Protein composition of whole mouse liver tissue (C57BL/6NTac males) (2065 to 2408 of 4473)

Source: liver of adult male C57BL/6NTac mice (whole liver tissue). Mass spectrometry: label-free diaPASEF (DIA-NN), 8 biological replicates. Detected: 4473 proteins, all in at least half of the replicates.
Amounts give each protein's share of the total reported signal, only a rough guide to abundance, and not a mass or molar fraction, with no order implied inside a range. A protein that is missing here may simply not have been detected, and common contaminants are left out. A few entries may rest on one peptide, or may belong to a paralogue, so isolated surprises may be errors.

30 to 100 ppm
- Aars1 [Q8BGQ7]
- Aatf [Q9JKX4]
- Acad10 [Q8K370]
- Acad11 [Q80XL6]
- Acot1/Acot4 [O55137]
- Acsm3 [Q3UNX5]
- Actr2 [P61161]
- Actr3 [Q99JY9]
- Acyp1 [P56376]
- Add1 [Q9QYC0]
- Adgrg3 [Q8R0T6]
- Agfg1 [Q8K2K6]
- Agpat2 [Q8K3K7]
- Ak1 [Q9R0Y5]
- Akap9 [Q70FJ1]
- Anks4b [Q8K3X6]
- Anxa11 [P97384]
- Anxa2 [P07356]
- Anxa4 [P97429]
- Apob [E9Q414]
- Arfgap3 [Q9D8S3]
- Arl3 [Q9WUL7]
- Arl6ip5 [Q8R5J9]
- As3mt [Q91WU5]
- Aspscr1 [Q8VBT9]
- Atf7ip [Q7TT18]
- Atp2a2 [O55143]
- Baiap2 [Q8BKX1]
- Bgn [P28653]
- Bin3 [Q9JI08]
- Blmh [Q8R016]
- Bmp2k [Q91Z96]
- Bpnt1 [Q9Z0S1]
- Brd4 [Q9ESU6]
- C2cd2l [Q80X80]
- Ca1 [P13634]
- Caap1 [Q8VDY9]
- Cand1 [Q6ZQ38]
- Cars1 [Q9ER72]
- Casp8 [O89110]
- Cbs [Q91WT9]
- Cc2d1a [Q8K1A6]
- Ccdc50 [Q810U5]
- Cct4 [P80315]
- Cd74 [P04441]
- Cdc37l1 [Q9CZP7]
- Cdc5l [Q6A068]
- Cdh5 [P55284]
- Cdkn2aip [Q8BI72]
- Cdo1 [P60334]
- Chchd1 [Q9CQA6]
- Chordc1 [Q9D1P4]
- Churc1 [Q6DG52]
- Ciao2a [Q9DCL2]
- Cic [Q924A2]
- Clybl [Q8R4N0]
- Col6a2 [Q02788]
- Copb2 [O55029]
- Copz1 [P61924]
- Cpeb1 [P70166]
- Csnk1d [Q9DC28]
- Cstf2t [Q8C7E9]
- Ctcf [Q61164]
- Cux1 [P53564]
- Cwc25 [Q9DBF7]
- Cyp2b19 [O55071]
- Cyp2j5 [O54749]
- Cyp3a13 [Q64464]
- Dad1 [P61804]
- Dars1 [Q922B2]
- Dda1 [Q9D9Z5]
- Ddb1 [Q3U1J4]
- Decr2 [Q9WV68]
- Dennd1a [Q8K382]
- Dera [Q91YP3]
- Derl1 [Q99J56]
- Dixdc1 [Q80Y83]
- Dnaja2 [Q9QYJ0]
- Dnajb1 [Q9QYJ3]
- Dpm1 [O70152]
- Dpysl2 [O08553]
- Dtx3l [Q3UIR3]
- Ebag9 [Q9D0V7]
- Echdc1 [Q9D9V3]
- Edc4 [Q3UJB9]
- Ehd1 [Q9WVK4]
- Eif3b [Q8JZQ9]
- Eif3d [O70194]
- Eif3f [Q9DCH4]
- Eif4enif1 [Q9EST3]
- Eif4g3 [Q80XI3]
- Eipr1 [Q8K0G5]
- Elof1 [P60003]
- Epn2 [Q8CHU3]
- Esam [Q925F2]
- Faah [O08914]
- FAM120A [Q6A0A9]
- Fam50a [Q9WV03]
- Fcer1g [P20491]
- Fgf1 [P61148]
- Fgfr1op2 [Q9CRA9]
- Foxo3 [Q9WVH4]
- Gak [Q99KY4]
- Ganab [Q8BHN3]
- Gfap/Krt8/Vim/… [P03995]
- Gfra1 [P97785]
- Gga1 [Q8R0H9]
- Gldc [Q91W43]
- Glmp [Q9JHJ3]
- Gltpd2 [Q8K0R6]
- Gna13 [P27601]
- Gngt2 [Q61017]
- Golga5 [Q9QYE6]
- Gon7 [P0C8B4]
- Gosr1 [O88630]
- Gosr2 [O35166]
- Grwd1 [Q810D6]
- Gsdmd [Q9D8T2]
- Gskip [Q8BGR8]
- Gstm3 [P19639]
- Gstm6 [O35660]
- Gstm7 [Q80W21]
- Gulo [P58710]
- Gyg1 [Q9R062]
- Gys2 [Q8VCB3]
- H1-1 [P43275]
- Hcfc1 [Q61191]
- Homer1 [Q9Z2Y3]
- Hsd17b8 [P50171]
- Hsdl2 [Q2TPA8]
- Ifi204 [P0DOV2]
- Ifi30 [Q9ESY9]
- Il16 [O54824]
- Immt [Q8CAQ8]
- Irgq [Q8VIM9]
- Itgal [P24063]
- Jpt1 [P97825]
- Kif5b [Q61768]
- Kras/Hras [P32883]
- Krt19 [P19001]
- Lactb [Q9EP89]
- Lemd3 [Q9WU40]
- Ltv1 [Q6NSQ7]
- Mapre3 [Q6PER3]
- Max [P28574]
- Mblac1 [Q8BWY4]
- Mbnl2/Mbnl1 [Q8C181]
- Mccc2 [Q3ULD5]
- Mea1 [Q64327]
- Med21 [Q9CQ39]
- Med22 [Q62276]
- Mmtag2 [Q99LX5]
- Mogs [Q80UM7]
- Mphosph6 [Q9D1Q1]
- Mprip [P97434]
- Mrpl42 [Q9CPV3]
- Mrpl55 [Q9CZ83]
- Mtrfr [Q80VP5]
- Mvp [Q9EQK5]
- Mxra7 [Q9CZH7]
- Mybbp1a [Q7TPV4]
- Mzt1 [Q8BUR9]
- Nans [Q99J77]
- Naprt [Q8CC86]
- Ncbp3 [Q8BZR9]
- Ncor1 [Q60974]
- Ndufaf4 [Q9D1H6]
- Ndufc2 [Q9CQ54]
- Ndufs7 [Q9DC70]
- Ndufv1 [Q91YT0]
- Nes [Q6P5H2]
- Neu1 [O35657]
- Niban1 [Q3UW53]
- Nnmt [O55239]
- Nol8 [Q3UHX0]
- Nop58 [Q6DFW4]
- Npm3 [Q9CPP0]
- Nptn [P97300]
- Nr3c1 [P06537]
- Nrf1 [Q9WU00]
- Nudcd3 [Q8R1N4]
- Nudt5 [Q9JKX6]
- Nudt8 [Q9CR24]
- Oit3 [Q8R4V5]
- Ola1 [Q9CZ30]
- Opa1 [P58281]
- Oplah [Q8K010]
- Otud3 [B1AZ99]
- Oxr1 [Q4KMM3]
- P01644 Ig kappa chain V-V region HP R16.7
- P03977 Ig kappa chain V-III region 50S10.1
- Pagr1a [Q99L02]
- Paxx [Q8K0Y7]
- Pcmtd1 [P59913]
- Pctp [P53808]
- Pcyt2 [Q922E4]
- Pdcd10 [Q8VE70]
- Pdcd2 [P46718]
- Pdcd6 [P12815]
- Pdcl [Q9DBX2]
- Pecr [Q99MZ7]
- Pet117 [P0DJF2]
- Pex3 [Q9QXY9]
- Phf5a [P83870]
- Phrf1 [A6H619]
- Pih1d1 [Q9CQJ2]
- Pik3ap1 [Q9EQ32]
- Pip4p1 [Q3TWL2]
- Pkm [P52480]
- Plpp3 [Q99JY8]
- Polr1g [Q76KJ5]
- Polr2i [P60898]
- Polr2m [Q6P6I6]
- Ppfibp1 [Q8C8U0]
- Ppp1r14a [Q91VC7]
- Ppp1r14b [Q62084]
- Ppp2cb/Ppp2ca [P62715]
- Ppp4r2 [Q0VGB7]
- Ppt2 [O35448]
- Prkar2a [P12367]
- Prodh [Q9WU79]
- Prrc2b [Q7TPM1]
- Psma2 [P49722]
- Psmb3 [Q9R1P1]
- Psmb4 [P99026]
- Psmb5 [O55234]
- Psmd6 [Q99JI4]
- Ptpn12 [P35831]
- Ptprk [P35822]
- Q9CX25 Uncharacterized protein C10orf143 homolog
- Q9D937 Uncharacterized protein C11orf98 homolog
- R3hcc1l [Q8BJM3]
- Rab14 [Q91V41]
- Rack1 [P68040]
- Rai14 [Q9EP71]
- Ranbp3 [Q9CT10]
- Rap1b [Q99JI6]
- Rars1 [Q9D0I9]
- Rbbp9 [O88851]
- Rbm17 [Q8JZX4]
- Rbm26 [Q6NZN0]
- Rcsd1 [Q3UZA1]
- Rer1 [Q9CQU3]
- Retreg3 [Q9CQV4]
- Rfxap [Q8VCG9]
- Rgs10 [Q9CQE5]
- Rhoa [Q9QUI0]
- Ripk1 [Q60855]
- Rnf13 [O54965]
- Rnps1 [Q99M28]
- Rpl10a [P53026]
- Rpl35 [Q6ZWV7]
- Rpl38 [Q9JJI8]
- Rpl8 [P62918]
- Rps24 [P62849]
- Rps4x [P62702]
- Rrp36 [Q3UFY0]
- Rsl1d1 [Q8BVY0]
- Rsrc1 [Q9DBU6]
- Saa1 [P05366]
- Sall1 [Q9ER74]
- Samm50 [Q8BGH2]
- Sarg [Q8BI29]
- Scaf1 [Q5U4C3]
- Scamp3 [O35609]
- Scly [Q9JLI6]
- Scrn2 [Q8VCA8]
- Scrn3 [Q3TMH2]
- Sec13 [Q9D1M0]
- Sec24a [Q3U2P1]
- Selenos [Q9BCZ4]
- Septin2 [P42208]
- Sf3b1 [Q99NB9]
- Sfswap [Q3USH5]
- Sik3 [Q6P4S6]
- Sike1 [Q9CPR7]
- Sipa1l1 [Q8C0T5]
- Slc25a12/Slc25a13 [Q8BH59]
- Slu7 [Q8BHJ9]
- Slx9 [P58468]
- Smap [Q9R0P4]
- Smim14 [Q91VT8]
- Snca [O55042]
- Spag9 [Q58A65]
- Specc1l [Q2KN98]
- Srek1 [Q8BZX4]
- Srp19 [Q9D7A6]
- Srp68 [Q8BMA6]
- Srrt [Q99MR6]
- Stat4 [P42228]
- Stim2 [P83093]
- Stmn2 [P55821]
- Stoml2 [Q99JB2]
- Stx2 [Q00262]
- Sugt1 [Q9CX34]
- Sult1a1 [P52840]
- Sult2a2/Sult2a1 [P50236]
- Tank [P70347]
- Tars1 [Q9D0R2]
- Tbc1d5 [Q80XQ2]
- Tcf25 [Q8R3L2]
- Tcp1 [P11983]
- Tfeb [Q9R210]
- Thyn1 [Q91YJ3]
- Timd2 [Q8R183]
- Tinagl1 [Q99JR5]
- Tma16 [Q9CR02]
- Tmem119 [Q8R138]
- Tmem59 [Q9QY73]
- Tmx4 [Q8C0L0]
- Tnrc6b [Q8BKI2]
- Top2b [Q64511]
- Tpk1 [Q9R0M5]
- Trappc3 [O55013]
- Tsfm [Q9CZR8]
- Tssc4 [Q9JHE7]
- Txlng [Q8BHN1]
- Ube2f [Q9CY34]
- Ubtf [P25976]
- Ubxn8 [Q9QZ49]
- Uggt1 [Q6P5E4]
- Ugt1a6 [Q64435]
- Ugt3a2 [Q8JZZ0]
- Uimc1 [Q5U5Q9]
- Uqcr11 [Q9CPX8]
- Uros [P51163]
- Use1 [Q9CQ56]
- Usf1/Usf2 [Q61069]
- Usp10 [P52479]
- Utp14a [Q640M1]
- Vamp4 [O70480]
- Vps37c [Q8R105]
- Wdr44 [Q6NVE8]
- Ythdf2 [Q91YT7]
- Ywhah [P68510]
- Zbtb7b [Q64321]
- Zc3h14 [Q8BJ05]
- Zhx3 [Q8C0Q2]
- Zkscan3 [Q91VW9]
- Znf318 [Q99PP2]
- Znf326 [O88291]
- Znf598 [Q80YR4]
- Znf830 [Q8R1N0]
- Zp3r [Q60736]